**Bisphenol S (10 µM) versus vehicle for 4 days in human SGBS adipocytes**

Bisphenol S is a common replacement for bisphenol A in plastics and thermal paper. Like bisphenol A, it can interact with nuclear hormone receptors. Differentiated human SGBS adipocytes were exposed to 10 µM bisphenol S or DMSO vehicle for 4 days.

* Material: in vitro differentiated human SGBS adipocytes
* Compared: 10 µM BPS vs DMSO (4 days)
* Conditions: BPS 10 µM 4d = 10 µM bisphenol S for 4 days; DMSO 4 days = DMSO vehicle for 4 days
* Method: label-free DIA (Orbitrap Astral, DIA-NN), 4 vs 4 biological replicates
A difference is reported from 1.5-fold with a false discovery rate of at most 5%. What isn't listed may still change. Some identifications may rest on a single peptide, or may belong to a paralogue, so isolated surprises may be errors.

Of 8217 proteins compared, 11 were higher and 4 lower in “BPS 10 µM 4d” than in “DMSO 4 days”.

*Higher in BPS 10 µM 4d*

| gene name | description | factor | consistent replicates |
| --- | --- | --- | --- |
| FAR2 | Fatty acyl-CoA reductase 2 | 3.9x | 4/4 |
| PCK1 | Phosphoenolpyruvate carboxykinase, cytosolic [GTP] | 2.6x | 4/4 |
| CYP17A1 | Steroid 17-alpha-hydroxylase/17,20 lyase | 2.3x | 4/4 |
| PDK4 | [Pyruvate dehydrogenase (acetyl-transferring)] kinase isozyme 4, mitochondrial | 2.3x | 4/4 |
| IRGQ | Immunity-related GTPase family Q protein | 2x | 4/4 |
| OAS1 | 2'-5'-oligoadenylate synthase 1 | 1.9x | 4/4 |
| TRAF3IP2 | E3 ubiquitin ligase TRAF3IP2 | 1.9x | 4/4 |
| PLAAT3 | Phospholipase A and acyltransferase 3 | 1.7x | 4/4 |
| ADIPOQ | Adiponectin | 1.7x | 4/4 |
| PLIN4 | Perilipin-4 | 1.6x | 4/4 |
| AKAP1 | A-kinase anchor protein 1, mitochondrial | 1.6x | 4/4 |

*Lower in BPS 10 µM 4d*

| gene | name | factor | consistent replicates |
| --- | --- | --- | --- |
| CNTNAP1 | Contactin-associated protein 1 | 2x | 4/4 |
| IFITM3 | Interferon-induced transmembrane protein 3 | 1.7x | 4/4 |
| NID2 | Nidogen-2 | 1.5x | 4/4 |
| HDGFL2 | Hepatoma-derived growth factor-related protein 2 | 1.5x | 4/4 |

Several proteins typical of PPARγ activation rise, including PCK1, PDK4, adiponectin and perilipin-4, along with FAR2. The steroidogenic enzyme CYP17A1 is also higher. The changes are few and mostly under fourfold.